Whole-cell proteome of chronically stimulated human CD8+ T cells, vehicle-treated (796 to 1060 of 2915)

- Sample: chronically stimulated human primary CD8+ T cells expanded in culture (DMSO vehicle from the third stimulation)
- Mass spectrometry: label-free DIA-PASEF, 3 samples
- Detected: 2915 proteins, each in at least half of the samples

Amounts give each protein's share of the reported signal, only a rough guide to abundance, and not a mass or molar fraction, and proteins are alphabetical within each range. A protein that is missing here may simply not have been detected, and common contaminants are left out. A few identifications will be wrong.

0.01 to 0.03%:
Putative protein-lysine deacylase ABHD14B (ABHD14B); Very long-chain specific acyl-CoA dehydrogenase, mitochondrial (ACADVL); Aconitate hydratase, mitochondrial (ACO2); Double-stranded RNA-specific adenosine deaminase (ADAR); Adhesion G protein-coupled receptor E5 (ADGRE5); Aminoacyl tRNA synthase complex-interacting multifunctional protein 1 (AIMP1); Aldo-keto reductase family 1 member B1 (AKR1B1); THO complex subunit 4 (ALYREF); AP-2 complex subunit alpha-1 (AP2A1); Acylamino-acid-releasing enzyme (APEH); Coatomer subunit delta (ARCN1); Rho guanine nucleotide exchange factor 1 (ARHGEF1); Rho guanine nucleotide exchange factor 6 (ARHGEF6); ADP-ribosylation factor-like protein 3 (ARL3); ATPase family AAA domain-containing protein 3A (ATAD3A); ATP synthase F(1) complex subunit epsilon, mitochondrial (ATP5F1E/ATP5F1EP2); B-cell receptor-associated protein 31 (BCAP31); 3'(2'),5'-bisphosphate nucleotidase 1 (BPNT1); eIF5-mimic protein 1 (BZW2); Calpain-1 catalytic subunit (CAPN1); Calpain small subunit 1 (CAPNS1); Catalase (CAT); Carbonyl reductase [NADPH] 3 (CBR3); Chromobox protein homolog 3 (CBX3).
Cell division cycle and apoptosis regulator protein 1 (CCAR1); Coiled-coil domain-containing protein 6 (CCDC6); T-cell surface antigen CD2 (CD2); ADP-ribosyl cyclase/cyclic ADP-ribose hydrolase 1 (CD38); Leukocyte surface antigen CD47 (CD47); Complement decay-accelerating factor (CD55); Cyclin-dependent kinase 6 (CDK6); CUGBP Elav-like family member 2 (CELF2); Cysteine and histidine-rich domain-containing protein 1 (CHORDC1); Probable cytosolic iron-sulfur protein assembly protein CIAO1 (CIAO1); Catechol O-methyltransferase (COMT); Coatomer subunit beta' (COPB2); Cold shock domain-containing protein E1 (CSDE1); C-terminal-binding protein 1 (CTBP1); Beta-catenin-like protein 1 (CTNNBL1); NADH-cytochrome b5 reductase 3 (CYB5R3); Drebrin (DBN1); Dynactin subunit 2 (DCTN2); dCTP pyrophosphatase 1 (DCTPP1); DNA damage-binding protein 1 (DDB1); ATP-dependent RNA helicase DDX19A (DDX19A); ATP-dependent RNA helicase DDX24 (DDX24); ATP-dependent RNA helicase DDX39A (DDX39A); ATP-dependent RNA helicase DDX42 (DDX42).
2,4-dienoyl-CoA reductase [(3E)-enoyl-CoA-producing], mitochondrial (DECR1); Diacylglycerol kinase alpha (DGKA); Protein diaphanous homolog 1 (DIAPH1); H/ACA ribonucleoprotein complex subunit DKC1 (DKC1); DnaJ homolog subfamily A member 2 (DNAJA2); Dynamin-1-like protein (DNM1L); Dolichol-phosphate mannosyltransferase subunit 1 (DPM1); Thymidylate kinase (DTYMK); Elongation factor 1-delta (EEF1D); Eukaryotic translation elongation factor 1 epsilon-1 (EEF1E1); Eukaryotic translation initiation factor 2 subunit 1 (EIF2S1); Eukaryotic translation initiation factor 3 subunit G (EIF3G); Eukaryotic translation initiation factor 3 subunit H (EIF3H); Eukaryotic translation initiation factor 4 gamma 2 (EIF4G2); Eukaryotic translation initiation factor 6 (EIF6); Bis(5'-adenosyl)-triphosphatase ENPP4 (ENPP4); Endoplasmic reticulum aminopeptidase 2 (ERAP2); Enhancer of rudimentary homolog (ERH); Exosome complex component RRP4 (EXOSC2); Exosome complex component MTR3 (EXOSC6); Peptidyl-prolyl cis-trans isomerase FKBP11 (FKBP11); Peptidyl-prolyl cis-trans isomerase FKBP5 (FKBP5); Protein flightless-1 homolog (FLII); Flotillin-1 (FLOT1).
Flotillin-2 (FLOT2); Formin-binding protein 1 (FNBP1); 1,4-alpha-glucan-branching enzyme (GBE1); Stalled ribosome sensor GCN1 (GCN1); Glutamine--fructose-6-phosphate aminotransferase [isomerizing] 1 (GFPT1); GRB10-interacting GYF protein 2 (GIGYF2); Guanine nucleotide-binding protein G(i) subunit alpha-3 (GNAI3); Guanine nucleotide-binding protein-like 1 (GNL1); Aspartate aminotransferase, cytoplasmic (GOT1); Glycerol-3-phosphate dehydrogenase, mitochondrial (GPD2); GrpE protein homolog 1, mitochondrial (GRPEL1); Glutathione S-transferase kappa 1 (GSTK1); Hydroxyacyl-coenzyme A dehydrogenase, mitochondrial (HADH); Histidine--tRNA ligase, cytoplasmic (HARS1); Hepatoma-derived growth factor (HDGF); Adenosine 5'-monophosphoramidase HINT1 (HINT1); Hexokinase-2 (HK2); HLA class II histocompatibility antigen, DR alpha chain (HLA-DRA); HLA class II histocompatibility antigen, DRB1 beta chain (HLA-DRB1); Signal peptide peptidase (HM13); Hydroxymethylglutaryl-CoA lyase, mitochondrial (HMGCL); Hydroxymethylglutaryl-CoA synthase, cytoplasmic (HMGCS1); Very-long-chain 3-oxoacyl-CoA reductase (HSD17B12); Putative heat shock protein HSP 90-alpha A4 (HSP90AA4P).
Intercellular adhesion molecule 1 (ICAM1); Pro-interleukin-16 (IL16); Integrin-linked kinase-associated serine/threonine phosphatase 2C (ILKAP); Inositol monophosphatase 1 (IMPA1); Inosine triphosphate pyrophosphatase (ITPA); Isovaleryl-CoA dehydrogenase, mitochondrial (IVD); Voltage-gated potassium channel subunit beta-2 (KCNAB2); Kinesin-1 heavy chain (KIF5B); Importin subunit alpha-7 (KPNA6); Lysosome-associated membrane glycoprotein 1 (LAMP1); Leucine--tRNA ligase, cytoplasmic (LARS1); Tyrosine-protein kinase Lck (LCK); Lymphocyte cytosolic protein 2 (LCP2); Lamin-B1 (LMNB1); Leucyl-cystinyl aminopeptidase (LNPEP); Leucine-rich repeat-containing protein 40 (LRRC40); Luc7-like protein 3 (LUC7L3); Acyl-protein thioesterase 1 (LYPLA1); Dual specificity mitogen-activated protein kinase kinase 3 (MAP2K3); Muscleblind-like protein 1 (MBNL1); Methylcrotonoyl-CoA carboxylase beta chain, mitochondrial (MCCC2); MOB kinase activator 1B (MOB1B/MOB1A); MOB kinase activator 3A (MOB3A); Metastasis-associated protein MTA2 (MTA2).
Monofunctional C1-tetrahydrofolate synthase, mitochondrial (MTHFD1L); N-alpha-acetyltransferase 10 (NAA10); NEDD8-activating enzyme E1 regulatory subunit (NAE1); N-acetylneuraminate-9-phosphate synthase (NANS); Nicastrin (NCSTN); NADH dehydrogenase [ubiquinone] 1 alpha subcomplex subunit 9, mitochondrial (NDUFA9); NADH-ubiquinone oxidoreductase 75 kDa subunit, mitochondrial (NDUFS1); NADH dehydrogenase [ubiquinone] iron-sulfur protein 3, mitochondrial (NDUFS3); Na(+)/H(+) exchange regulatory cofactor NHE-RF1 (NHERF1); Protein Niban 1 (NIBAN1); N-myc-interactor (NMI); Glycylpeptide N-tetradecanoyltransferase 1 (NMT1); NAD(P) transhydrogenase, mitochondrial (NNT); BOS complex subunit NOMO1 (NOMO1); RNA cytosine C(5)-methyltransferase NSUN2 (NSUN2); N-terminal Xaa-Pro-Lys N-methyltransferase 1 (NTMT1); Nuclear pore complex protein Nup155 (NUP155); Nucleoporin p54 (NUP54); Nuclear transport factor 2 (NUTF2); 2'-5'-oligoadenylate synthase 3 (OAS3); tRNA N6-adenosine threonylcarbamoyltransferase (OSGEP); Platelet-activating factor acetylhydrolase IB subunit alpha1 (PAFAH1B3); Protein-L-isoaspartate(D-aspartate) O-methyltransferase (PCMT1); 28 kDa heat- and acid-stable phosphoprotein (PDAP1).
Programmed cell death protein 4 (PDCD4); Programmed cell death protein 6 (PDCD6); 2',5'-phosphodiesterase 12 (PDE12); Peflin (PEF1); Prefoldin subunit 2 (PFDN2); Prefoldin subunit 5 (PFDN5); Serine/threonine-protein phosphatase PGAM5, mitochondrial (PGAM5); Phosphoglucomutase-1 (PGM1); Phosphopentomutase (PGM2); Membrane-associated progesterone receptor component 2 (PGRMC2); Phospholipase A-2-activating protein (PLAA); Plectin (PLEC); Protein PML (PML); GDP-fucose protein O-fucosyltransferase 1 (POFUT1); DNA polymerase delta catalytic subunit (POLD1); Peptidyl-prolyl cis-trans isomerase D (PPID); Peptidyl-prolyl cis-trans isomerase G (PPIG); Peptidyl-prolyl cis-trans isomerase H (PPIH); Phostensin (PPP1R18); Serine/threonine-protein phosphatase 6 regulatory subunit 1 (PPP6R1); Palmitoyl-protein thioesterase 1 (PPT1); Prolyl endopeptidase (PREP); cAMP-dependent protein kinase type I-alpha regulatory subunit (PRKAR1A); Pre-mRNA-processing factor 19 (PRPF19).
U4/U6 small nuclear ribonucleoprotein Prp31 (PRPF31); U4/U6 small nuclear ribonucleoprotein Prp4 (PRPF4); Proteasome subunit beta type-7 (PSMB7); 26S proteasome non-ATPase regulatory subunit 3 (PSMD3); 26S proteasome non-ATPase regulatory subunit 4 (PSMD4); 26S proteasome non-ATPase regulatory subunit 5 (PSMD5); Proteasome assembly chaperone 1 (PSMG1); Tyrosine-protein phosphatase non-receptor type 6 (PTPN6); Glutamine--tRNA ligase (QARS1); Queuine tRNA-ribosyltransferase catalytic subunit 1 (QTRT1); Ras-related protein Rab-10 (RAB10); Ras-related protein Rab-18 (RAB18); Ras-related protein Rab-2A (RAB2A); RNA-binding protein Raly (RALY); RAS protein activator like-3 (RASAL3); Histone-binding protein RBBP4 (RBBP4); RNA-binding protein 4B (RBM4B/RBM4); Protein RCC2 (RCC2); Reticulocalbin-1 (RCN1); Receptor expression-enhancing protein 5 (REEP5); Chaperone Ric-8A (RIC8A); E3 ubiquitin-protein ligase RNF213 (RNF213); Aminopeptidase B (RNPEP); RNA-binding protein with serine-rich domain 1 (RNPS1).
RNA-binding protein RO60 (RO60); Replication protein A 70 kDa DNA-binding subunit (RPA1); Ribose-5-phosphate isomerase (RPIA); Regulation of nuclear pre-mRNA domain-containing protein 1B (RPRD1B); Small ribosomal subunit protein uS14 (RPS29); Ribosomal protein S6 kinase alpha-3 (RPS6KA3); Reticulon-4 (RTN4); RNA transcription, translation and transport factor protein (RTRAF); Protein S100-A6 (S100A6); Phosphatidylinositol-3-phosphatase SAC1 (SACM1L); Scaffold attachment factor B1 (SAFB); Serine--tRNA ligase, cytoplasmic (SARS1); Secretory carrier-associated membrane protein 3 (SCAMP3); Succinate dehydrogenase [ubiquinone] flavoprotein subunit, mitochondrial (SDHA); Splicing factor 3A subunit 1 (SF3A1); Splicing factor 3B subunit 6 (SF3B6); SH2 domain-containing protein 2A (SH2D2A); Signaling lymphocytic activation molecule (SLAMF1); Monocarboxylate transporter 4 (SLC16A3); Equilibrative nucleoside transporter 1 (SLC29A1); Equilibrative nucleobase transporter 1 (SLC43A3); Spermine synthase (SMS); WD40 repeat-containing protein SMU1 (SMU1); U5 small nuclear ribonucleoprotein 40 kDa protein (SNRNP40).
U1 small nuclear ribonucleoprotein A (SNRPA); Small nuclear ribonucleoprotein Sm D1 (SNRPD1); NHP2-like protein 1 (SNU13); Sorting nexin-1 (SNX1); Superoxide dismutase [Mn], mitochondrial (SOD2); Signal recognition particle 19 kDa protein (SRP19); Signal recognition particle subunit SRP68 (SRP68); Signal recognition particle subunit SRP72 (SRP72); Signal recognition particle receptor subunit beta (SRPRB); Serine/arginine repetitive matrix protein 2 (SRRM2); Serrate RNA effector molecule homolog (SRRT); Serine/arginine-rich splicing factor 11 (SRSF11); Lupus La protein (SSB); FACT complex subunit SSRP1 (SSRP1); Inactive C-alpha-formylglycine-generating enzyme 2 (SUMF2); Very-long-chain enoyl-CoA reductase (TECR); Testin (TES); Thyroid hormone receptor-associated protein 3 (THRAP3); Mitochondrial import inner membrane translocase subunit TIM50 (TIMM50); TIP41-like protein (TIPRL); Thymidine kinase, cytosolic (TK1); Transmembrane 9 superfamily member 2 (TM9SF2); Tropomodulin-3 (TMOD3); Protein disulfide-isomerase TMX3 (TMX3).
Mitochondrial import receptor subunit TOM70 (TOMM70); Torsin-1A-interacting protein 1 (TOR1AIP1); Tumor protein D54 (TPD52L2); Nucleoprotein TPR (TPR); Translationally-controlled tumor protein (TPT1); Transformer-2 protein homolog alpha (TRA2A); Trafficking protein particle complex subunit 3 (TRAPPC3); Multifunctional methyltransferase subunit TRM112-like protein (TRMT112); Translocator protein (TSPO); Twinfilin-2 (TWF2); Thioredoxin reductase 1, cytoplasmic (TXNRD1); UDP-N-acetylhexosamine pyrophosphorylase-like protein 1 (UAP1L1); Ubiquitin-conjugating enzyme E2 L3 (UBE2L3); Ubiquitin recognition factor in ER-associated degradation protein 1 (UFD1); Protein unc-45 homolog A (UNC45A); Regulator of nonsense transcripts 1 (UPF1); Cytochrome b-c1 complex subunit Rieske, mitochondrial (UQCRFS1); Cytochrome b-c1 complex subunit 6, mitochondrial (UQCRH); General vesicular transport factor p115 (USO1); Vasodilator-stimulated phosphoprotein (VASP); Vacuolar ATPase assembly integral membrane protein VMA21 (VMA21); Vacuolar protein sorting-associated protein 26A (VPS26A); Vacuolar protein sorting-associated protein 35 (VPS35); Exportin-5 (XPO5).
Zinc finger CCCH-type antiviral protein 1 (ZC3HAV1).